# Psma7, Proteasome subunit alpha type-7, Mus musculus (entries 1 to 257 of 515)

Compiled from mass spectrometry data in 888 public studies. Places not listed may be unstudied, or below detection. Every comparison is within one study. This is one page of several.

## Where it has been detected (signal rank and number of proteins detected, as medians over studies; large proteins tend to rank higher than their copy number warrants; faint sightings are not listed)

* neuroblastoma tumor; no. 180 of 8200 (2 studies, 180 to 190)
* small intestine; no. 160 of 6000 (2 studies, 100 to 210)
* cortical cultures (Mus musculus with Human alphaherpesvirus 1); no. 140 of 4100 (1 study)
* RAW264.7 cells (Mus musculus with Streptococcus suis); no. 120 of 2800 (1 study)
* cortical cultures; no. 150 of 4200 (1 study)
* thymus; no. 200 of 7800 (3 studies, 140 to 290)
* midbrain; no. 170 of 5100 (1 study)
* gonadal adipose tissue; no. 190 of 6400 (1 study)
* large intestine; no. 210 of 7300 (1 study)
* tenocytes; no. 200 of 6200 (1 study)
* cultured microglia; no. 210 of 7000 (1 study)
* spleen T cells; no. 150 of 3300 (1 study)
* natural killer cells; no. 180 of 4600 (2 studies)
* preCFU-E bone marrow progenitors; no. 180 of 4400 (1 study)
* inhibitory forebrain neurons; no. 170 of 3800 (1 study)
* preMegE bone marrow progenitors; no. 180 of 4200 (1 study)
* BV-2 cells; no. 220 of 6000 (5 studies, 190 to 350)
* MEF cells; no. 210 of 5100 (1 study)
* pluripotent stem cells; no. 250 of 7000 (1 study)
* Hoxb8 progenitor cells; no. 210 of 4800 (1 study)
* LM3 cells; no. 230 of 5800 (1 study)
* embryonic cerebral cortex; no. 250 of 6200 (2 studies, 160 to 340)
* spinal cord macrophages; no. 300 of 8400 (1 study)
* MutuDC cells; no. 230 of 5200 (1 study)
* spermatocytes; no. 280 of 7000 (1 study)
* leukemia stem cells; no. 260 of 6100 (2 studies, 210 to 310)
* marginal zone B cells; no. 240 of 4900 (1 study)
* immortalized macrophages; no. 200 of 3400 (2 studies)
* splenic marginal zone B cells; no. 240 of 4900 (1 study)
* small cell lung cancer cells; no. 260 of 5700 (1 study)
* cancer-associated fibroblasts; no. 260 of 5500 (1 study)
* CD4+ T cells; no. 300 of 7100 (7 studies, 150 to 620)
* Hepa 1-6 cells; no. 280 of 6100 (2 studies, 250 to 310)
* CD8+ T cells; no. 290 of 6500 (15 studies, middle half 250 to 410)
* cortical thymic epithelial cells; no. 190 of 2900 (1 study)
* nucleus pulposus; no. 230 of 4300 (1 study)
* T cells; no. 260 of 5100 (4 studies, 220 to 880)
* peripheral nerve; no. 200 of 2900 (1 study)
* iKras PDAC cells; no. 270 of 5100 (1 study)
* microglia; no. 280 of 5600 (10 studies, middle half 240 to 330)
* forebrain excitatory neurons; no. 260 of 4700 (1 study)
* bone marrow inflammatory monocytes; no. 310 of 6700 (1 study)
* head; no. 290 of 5800 (1 study)
* paw skin; no. 320 of 6900 (2 studies, 280 to 360)
* RAW264.7 cells; no. 270 of 4900 (5 studies, 240 to 320)
* spleen B cells; no. 300 of 5900 (2 studies, 290 to 300)
* Pfa1 cells; no. 250 of 4100 (1 study)
* spermatogonia; no. 300 of 5900 (2 studies, 240 to 360)
* GT1-7 cells; no. 240 of 3700 (1 study)
* cytotoxic T cells; no. 320 of 6600 (5 studies, 290 to 390)
* peritoneal exudate cells; no. 270 of 4700 (1 study)
* KPK cells; no. 240 of 3700 (1 study)
* retinal progenitor cells; no. 280 of 4700 (1 study)
* activated B cells; no. 360 of 7800 (2 studies, 270 to 460)
* splenic red pulp macrophages; no. 340 of 6400 (1 study)
* NCU10K cells; no. 250 of 3600 (1 study)
* pre-B cells; no. 230 of 3000 (2 studies, 190 to 270)
* LSK hematopoietic stem and progenitor cells; no. 160 of 1500 (1 study)
* bEnd.3 cells; no. 310 of 5300 (2 studies, 230 to 390)
* liver sinusoidal endothelial cells; no. 340 of 6500 (1 study)
* cortical GFP-negative cells; no. 270 of 3900 (2 studies, 160 to 370)
* Ba/F3 cells; no. 300 of 4900 (3 studies, 220 to 400)
* lung adenocarcinoma cells; no. 320 of 5500 (1 study)
* pancreatic epithelial cells; no. 320 of 5400 (1 study)
* NSC-34 cells; no. 340 of 6300 (1 study)
* blood progenitor cells; no. 390 of 8300 (1 study)
* mammary tumor cells; no. 230 of 2800 (2 studies, 180 to 280)
* C2C12 cells; no. 340 of 6100 (2 studies, 290 to 390)
* peritoneal mast cells; no. 300 of 4700 (1 study)
* IMG microglial cells; no. 390 of 7700 (2 studies, 360 to 420)
* posterior presomitic mesoderm; no. 380 of 7400 (1 study)
* T-cell blasts; no. 290 of 4100 (1 study)
* Hoxb8-derived macrophages; no. 320 of 5100 (2 studies, 310 to 340)
* neocortex; no. 320 of 5100 (1 study)
* muscle stem cells; no. 350 of 5900 (2 studies, 310 to 380)
* blastocyst; no. 300 of 4300 (4 studies, 280 to 660)
* anterior presomitic mesoderm; no. 390 of 7500 (1 study)
* C2C12 myotubes; no. 290 of 3800 (3 studies, 150 to 490)
* hepatoma cells; no. 430 of 8600 (1 study)
* fetal liver HSPCs; no. 290 of 3800 (1 study)
* Th17 cells; no. 320 of 4600 (2 studies, 200 to 430)
* bone marrow pro/pre-B cells; no. 300 of 4200 (1 study)
* astrocytes; no. 390 of 6800 (2 studies, 290 to 500)
* J774A.1 cells; no. 370 of 5900 (1 study)
* late 1-cell embryo; no. 350 of 5200 (2 studies, 340 to 360)
* pancreatic cancer cells; no. 400 of 7100 (1 study)
* N9 microglia; no. 380 of 6300 (1 study)
* somites; no. 420 of 7500 (1 study)
* kidney glomerulus; no. 450 of 8800 (1 study)
* hematopoietic progenitor cells; no. 390 of 6600 (1 study)
* macrophages; no. 360 of 5500 (2 studies)
* late 2-cell embryo; no. 350 of 5200 (2 studies, 340 to 370)
* neural stem cells; no. 290 of 3600 (4 studies, 210 to 340)
* tail tendon; no. 240 of 2300 (1 study)
* colonic mucus; no. 190 of 1500 (1 study)
* embryonic stem cells; no. 350 of 5000 (24 studies, middle half 240 to 440)
* lung tumor; no. 370 of 5500 (1 study)
* preosteoclasts; no. 370 of 5600 (1 study)
* AML cells; no. 380 of 5600 (1 study)
* peritoneal macrophages; no. 420 of 6800 (1 study)
* splenic CD4+ T cells; no. 210 of 1700 (1 study)
* activated splenocytes; no. 360 of 5000 (1 study)
* CGR8 cells; no. 400 of 6000 (1 study)
* naive CD8+ T cells; no. 360 of 4700 (2 studies, 300 to 420)
* immortalized bone marrow-derived macrophages; no. 350 of 4400 (5 studies, 200 to 380)
* Hoxb8-derived neutrophils; no. 330 of 3900 (1 study)
* thoracic aorta; no. 470 of 7900 (1 study)
* mIMCD-3 cells; no. 370 of 5100 (2 studies, 300 to 440)
* epididymal white adipose tissue; no. 370 of 4800 (5 studies, 290 to 430)
* bone marrow; no. 420 of 6200 (3 studies, 150 to 480)
* AML12 cells; no. 340 of 4100 (3 studies, 300 to 540)
* cortico-hippocampal neurons; no. 330 of 3800 (1 study)
* jejunum; no. 360 of 4500 (4 studies, 200 to 530)
* Neuro-2a cells; no. 390 of 5200 (4 studies, 360 to 420)
* olfactory bulb; no. 330 of 3600 (3 studies, 280 to 1200)
* adipose tissue; no. 440 of 6500 (1 study)
* spleen; no. 430 of 6100 (13 studies, middle half 230 to 490)
* BMA3.1A7 cells; no. 410 of 5500 (1 study)
* bone marrow monocytes; no. 360 of 4100 (1 study)
* kidney medullary cells; no. 360 of 4200 (1 study)
* bone marrow-derived macrophages; no. 340 of 3600 (13 studies, middle half 260 to 470)
* gastruloids; no. 400 of 5000 (1 study)
* subcutaneous white adipose tissue; no. 440 of 6100 (3 studies, 200 to 640)
* gonadal white adipocytes; no. 500 of 7600 (1 study)
* ovary; no. 480 of 6900 (2 studies, 350 to 600)
* distal colon; no. 450 of 6000 (1 study)
* γδT17 cells; no. 450 of 6100 (1 study)
* cortical neurons; no. 410 of 4900 (9 studies, middle half 300 to 570)
* Pfa1 embryonic fibroblasts; no. 260 of 1900 (1 study)
* pancreatic islets; no. 450 of 5900 (5 studies, 340 to 580)
* dentate gyrus granule cell layer; no. 360 of 3700 (1 study)
* alveolar macrophages; no. 380 of 4000 (1 study)
* muscle-tendon junction; no. 350 of 3400 (1 study)
* proximal colon; no. 460 of 5900 (1 study)
* lung neutrophils; no. 380 of 4000 (2 studies, 300 to 450)
* neural progenitor cells; no. 290 of 2400 (3 studies, 210 to 300)
* prostate; no. 330 of 3100 (2 studies, 330 to 340)
* lung fibroblasts; no. 510 of 7100 (1 study)
* reticulocytes; no. 270 of 2000 (1 study)
* cultured hippocampal neurons; no. 400 of 4400 (1 study)
* MPC3 cells; no. 310 of 2500 (1 study)
* colon (Mus musculus with Citrobacter rodentium); no. 420 of 4700 (1 study)
* stomach; no. 540 of 7700 (3 studies, 300 to 740)
* primary neurons; no. 440 of 5000 (2 studies, 310 to 570)
* cardiac outflow tract; no. 490 of 6200 (1 study)
* MII oocytes; no. 380 of 3800 (4 studies, 350 to 390)
* rectus femoris muscle; no. 320 of 2700 (1 study)
* pericytes; no. 440 of 5000 (1 study)
* dorsal root ganglion; no. 560 of 7900 (3 studies, 420 to 600)
* back skin; no. 380 of 3600 (1 study)
* muscle satellite cells; no. 330 of 2700 (1 study)
* C2C12 myoblasts; no. 260 of 1700 (1 study)
* MH22a cells; no. 510 of 6300 (1 study)
* CLU177 cells; no. 410 of 4100 (1 study)
* cortical neurons (Mus musculus with West Nile virus); no. 450 of 4800 (1 study)
* dorsal root ganglion macrophages; no. 280 of 1900 (1 study)
* embryo; no. 480 of 5400 (2 studies, 390 to 570)
* lymph node T cells; no. 550 of 7000 (1 study)
* lung tumor-derived cells; no. 280 of 1800 (1 study)
* embryonic fibroblasts; no. 460 of 4800 (26 studies, middle half 340 to 530)
* skin fibroblasts; no. 490 of 5400 (1 study)
* bone marrow-derived dendritic cells; no. 360 of 2900 (2 studies, 340 to 380)
* lens fiber cells; no. 320 of 2300 (1 study)
* saliva; no. 350 of 2700 (1 study)
* bone marrow neutrophils; no. 420 of 3700 (4 studies, 180 to 460)
* nucleus accumbens; no. 400 of 3400 (2 studies)
* forepaw; no. 400 of 3500 (1 study)
* bone marrow-derived dendritic cells (Mus musculus with Murine coronavirus); no. 350 of 2600 (1 study)
* cornea; no. 230 of 1100 (1 study)
* blood myeloid cells; no. 540 of 6000 (1 study)
* skeletal muscle endothelial cells; no. 200 of 810 (1 study)
* back skin dermis; no. 300 of 1900 (1 study)
* morula; no. 340 of 2400 (4 studies, 190 to 520)
* lung; no. 510 of 5400 (20 studies, middle half 380 to 790)
* ear dermis; no. 310 of 2000 (1 study)
* osteoclasts; no. 410 of 3400 (1 study)
* glomeruli; no. 700 of 9700 (1 study)
* hippocampal neurons; no. 620 of 7300 (2 studies, 270 to 960)
* NIH-3T3 cells; no. 490 of 4600 (8 studies, middle half 300 to 700)
* synovial fluid; no. 320 of 2000 (1 study)
* cecum; no. 470 of 4200 (1 study)
* colon; no. 420 of 3400 (11 studies, middle half 360 to 490)
* intestinal epithelial cells; no. 620 of 7300 (1 study)
* Th2 cells; no. 620 of 7200 (2 studies)
* naive CD4+ T cells; no. 430 of 3500 (4 studies, 270 to 520)
* brainstem; no. 520 of 5000 (2 studies, 360 to 680)
* cortical astrocytes; no. 600 of 6500 (1 study)
* intestinal organoids; no. 500 of 4600 (3 studies, 410 to 610)
* Y1 cells; no. 440 of 3400 (1 study)
* intestine; no. 580 of 6000 (4 studies, 280 to 920)
* superior mesenteric artery; no. 370 of 2400 (1 study)
* brain interstitial fluid; no. 170 of 510 (1 study)
* retina; no. 420 of 3100 (15 studies, middle half 380 to 580)
* hippocampal CA pyramidal cell layer; no. 470 of 3800 (1 study)
* E0771 cells; no. 600 of 6000 (1 study)
* muscle; no. 460 of 3500 (2 studies, 450 to 480)
* liver; no. 520 of 4500 (96 studies, middle half 420 to 650)
* diaphragm; no. 610 of 6100 (1 study)
* spinal cord; no. 450 of 3300 (6 studies, 260 to 830)
* fibroblasts; no. 630 of 6400 (2 studies, 530 to 740)
* lens; no. 440 of 3100 (2 studies, 370 to 510)
* germinal vesicle oocytes; no. 490 of 3800 (2 studies, 410 to 560)
* reprogrammed hepatocytes; no. 490 of 3800 (1 study)
* KP-1 cells; no. 480 of 3600 (1 study)
* forebrain; no. 550 of 4700 (2 studies, 360 to 740)
* cerebellum; no. 590 of 5500 (9 studies, middle half 420 to 660)
* 8-cell embryo; no. 350 of 1900 (4 studies, 350 to 380)
* type II pneumocytes; no. 320 of 1600 (1 study)
* cochlea; no. 290 of 1300 (1 study)
* lineage-negative bone marrow cells; no. 520 of 4000 (1 study)
* sublingual gland; no. 510 of 3900 (1 study)
* granulosa cells; no. 470 of 3200 (1 study)
* cardiomyocytes; no. 520 of 3900 (2 studies, 400 to 630)
* colon crypt stem cells; no. 330 of 1600 (1 study)
* neural retina; no. 650 of 6200 (2 studies, 440 to 860)
* tear fluid; no. 300 of 1300 (2 studies, 290 to 310)
* ileum; no. 500 of 3600 (2 studies, 400 to 600)
* kidney abscess (Mus musculus with Staphylococcus aureus); no. 380 of 2100 (1 study)
* MIN6 cells; no. 760 of 8300 (1 study)
* blood basophils; no. 510 of 3700 (1 study)
* glomerulus; no. 550 of 4200 (5 studies, 340 to 780)
* cone photoreceptors; no. 280 of 1100 (1 study)
* 4-cell embryo; no. 350 of 1700 (4 studies, 310 to 470)
* ascites; no. 330 of 1500 (2 studies, 290 to 370)
* 2-cell embryo; no. 370 of 1800 (2 studies, 360 to 380)
* sciatic nerve; no. 580 of 4500 (5 studies, 190 to 930)
* striatum; no. 610 of 4900 (10 studies, middle half 450 to 930)
* cortex; no. 440 of 2500 (5 studies, 310 to 1000)
* kidney cortex; no. 370 of 1800 (1 study)
* lung endothelial cells; no. 260 of 900 (1 study)
* primary myoblasts; no. 620 of 5000 (2 studies, 380 to 870)
* right atrium; no. 650 of 5500 (2 studies, 520 to 780)
* calvarial osteoblasts; no. 610 of 4800 (1 study)
* soleus muscle; no. 520 of 3500 (8 studies, middle half 460 to 740)
* submandibular gland; no. 550 of 3900 (1 study)
* spinal cord stem cell cultures; no. 620 of 4900 (1 study)
* monocytic MDSCs; no. 380 of 1900 (1 study)
* kidney (Mus musculus with Mouse kidney parvovirus); no. 410 of 2100 (1 study)
* skeletal muscle; no. 510 of 3200 (17 studies, middle half 310 to 580)
* RIL-175 cells; no. 390 of 1900 (1 study)
* aorta; no. 470 of 2800 (6 studies, 290 to 1000)
* left atrium; no. 650 of 5300 (2 studies, 490 to 810)
* skin; no. 460 of 2600 (4 studies, 390 to 910)
* abscess interface (Mus musculus with Staphylococcus aureus); no. 430 of 2200 (1 study)
* 1-cell embryo; no. 410 of 2000 (2 studies, 380 to 450)
* rod photoreceptors; no. 300 of 1100 (1 study)
* spinal cord neural stem cells; no. 690 of 5400 (1 study)
* cecal submucosal edema; no. 430 of 2100 (1 study)
* pancreas; no. 660 of 4800 (4 studies, 580 to 1000)
* hippocampus; no. 610 of 4200 (45 studies, middle half 410 to 810)
* extensor digitorum longus muscle; no. 550 of 3400 (2 studies, 460 to 630)
* bone marrow-derived macrophages (Mus musculus with Mycobacterium avium); no. 440 of 2100 (1 study)
* round spermatids; no. 740 of 6100 (2 studies, 340 to 1100)
* frontal cortex; no. 620 of 4200 (3 studies, 440 to 670)
* colon secretory progenitor cells; no. 320 of 1100 (1 study)
* pancreatic cancer organoids; no. 690 of 5100 (1 study)
* colon epithelial cells; no. 740 of 5800 (4 studies, 270 to 920)